Ribose-5-phosphate isomerase 2 (rpiB2) in Clostridioides difficile

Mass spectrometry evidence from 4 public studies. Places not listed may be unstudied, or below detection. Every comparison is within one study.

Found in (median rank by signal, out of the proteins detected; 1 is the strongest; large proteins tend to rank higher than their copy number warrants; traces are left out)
* cultured cells [rank 240 of 1600 (3 studies, 200 to 330)]
* cultured cells (Clostridioides difficile with Agathobacter rectalis) [rank 300 of 1700 (1 study)]

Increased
* co-culture with Bifidobacterium longum (separated by transwell membrane, 10 h) vs monoculture — Clostridioides difficile ATCC 9689 cells grown in RCM medium in a transwell bottom chamber — 1.7× (n=4)